== ATG9 – Autophagy-related protein 9 in Saccharomyces cerevisiae ==

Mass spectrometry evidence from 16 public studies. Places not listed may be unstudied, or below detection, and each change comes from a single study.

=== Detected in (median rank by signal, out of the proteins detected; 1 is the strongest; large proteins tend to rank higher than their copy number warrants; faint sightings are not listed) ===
  cultured cells [rank 2100 of 4000 (9 studies, middle half 1700 to 2600)]

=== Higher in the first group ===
  oleate vs glucose as carbon source — whole cells of Saccharomyces cerevisiae strain BY4741 — 1.8-fold (n=4)

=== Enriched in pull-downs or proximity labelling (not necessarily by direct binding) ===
  His-Hsc82 pull-down vs untagged strain pull-down — cobalt-affinity pull-downs from UV-irradiated Saccharomyces cerevisiae W303 cells — quantified only in His-Hsc82 WT (n=3)
  His-Hsp90-Bpa pull-down vs untagged strain pull-down — cobalt-affinity pull-downs from UV-irradiated Saccharomyces cerevisiae W303 cells — quantified only in Hsp90-Bpa (n=3)
  Atg11-3GFP pull-down vs GFP alone — anti-GFP pull-downs from phosphate-starved (8 h) Saccharomyces cerevisiae cells — 4.6-fold (n=4)
  GFP-Atg11 pull-down vs GFP alone — anti-GFP pull-downs from phosphate-starved Saccharomyces cerevisiae cells — quantified only in Atg11 with Pho81 (n=4)

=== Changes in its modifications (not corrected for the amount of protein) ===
  S131 phosphorylation (Q12142): rapamycin for 1 h vs untreated, in npr1 deletion cells — Saccharomyces cerevisiae cells grown in synthetic dextrose complete medium — 3.4-fold higher (n=3)
  S131 phosphorylation (Q12142): nitrogen starvation vs exponential growth, wild type — Saccharomyces cerevisiae wild-type cells grown in synthetic dextrose complete medium — 2.8-fold higher (n=6)
  S135 phosphorylation (Q12142): rapamycin for 1 h vs untreated, in npr1 deletion cells — Saccharomyces cerevisiae cells grown in synthetic dextrose complete medium — 3.3-fold higher (n=3)
  S135 phosphorylation (Q12142): nitrogen starvation vs exponential growth, wild type — Saccharomyces cerevisiae wild-type cells grown in synthetic dextrose complete medium — 3.5-fold higher (n=6)
  S241 phosphorylation (Q12142): nitrogen starvation vs exponential growth, wild type — Saccharomyces cerevisiae wild-type cells grown in synthetic dextrose complete medium — 2.4-fold higher (n=6)
  S250 phosphorylation (Q12142): rim15 deletion vs wild type, both treated with rapamycin for 1 h — Saccharomyces cerevisiae cells grown in synthetic dextrose complete medium — 2.8-fold lower (n=3)
  S26 phosphorylation (Q12142): nitrogen starvation vs exponential growth, wild type — Saccharomyces cerevisiae wild-type cells grown in synthetic dextrose complete medium — 4.1-fold higher (n=6)
  S787 phosphorylation (Q12142): rapamycin for 1 h vs untreated, in npr1 deletion cells — Saccharomyces cerevisiae cells grown in synthetic dextrose complete medium — 2.1-fold higher (n=3)
  S787 phosphorylation (Q12142): nitrogen starvation vs exponential growth, wild type — Saccharomyces cerevisiae wild-type cells grown in synthetic dextrose complete medium — 1.7-fold higher (n=6)
  S787 phosphorylation (Q12142): starvation vs exponential growth — Saccharomyces cerevisiae BY4741 cells — 12-fold higher (n=2)
  S802 phosphorylation (Q12142): rapamycin for 1 h vs untreated, in npr1 deletion cells — Saccharomyces cerevisiae cells grown in synthetic dextrose complete medium — 6.6-fold higher (n=3)
  S802 phosphorylation (Q12142): nitrogen starvation vs exponential growth, wild type — Saccharomyces cerevisiae wild-type cells grown in synthetic dextrose complete medium — 4.1-fold higher (n=6)
  S819 phosphorylation (Q12142): 8 days of starvation vs exponential growth, both untreated — Saccharomyces cerevisiae cells grown in SD medium — quantified only in day 8 untreated (n=3)
  S864 phosphorylation (Q12142): rapamycin for 1 h vs untreated, in npr1 deletion cells — Saccharomyces cerevisiae cells grown in synthetic dextrose complete medium — 6.4-fold higher (n=3)
  S864 phosphorylation (Q12142): nitrogen starvation vs exponential growth, wild type — Saccharomyces cerevisiae wild-type cells grown in synthetic dextrose complete medium — 4.5-fold higher (n=6)
  S899 phosphorylation (Q12142): 8 days of starvation vs exponential growth, both untreated — Saccharomyces cerevisiae cells grown in SD medium — quantified only in day 8 untreated (n=3)
  S969 phosphorylation (Q12142): rapamycin for 1 h vs untreated, in npr1 deletion cells — Saccharomyces cerevisiae cells grown in synthetic dextrose complete medium — 5.9-fold higher (n=3)
  S969 phosphorylation (Q12142): nitrogen starvation vs exponential growth, wild type — Saccharomyces cerevisiae wild-type cells grown in synthetic dextrose complete medium — 3.5-fold higher (n=6)